== Pseudomonas putida yegQ, Peptidase ==

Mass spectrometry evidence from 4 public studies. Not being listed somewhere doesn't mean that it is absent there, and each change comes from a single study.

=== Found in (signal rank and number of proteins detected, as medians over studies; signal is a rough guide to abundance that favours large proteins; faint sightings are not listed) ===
- cultured cells  #940 of 2100 (4 studies, 820 to 1200)

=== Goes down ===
- Pseudomonas putida KT2440 strain HGL0496 cultured in M9 glucose medium; isoprenol vs no isoprenol: 6.5-fold (n=3)
- Pseudomonas putida KT2440 strain HGL0500 cultured in M9 glucose medium; isoprenol vs no isoprenol: 5.7-fold (n=3)
- Pseudomonas putida KT2440 strain HGL0638 cultured in M9 glucose medium; isoprenol vs no isoprenol: 3.6-fold (n=3)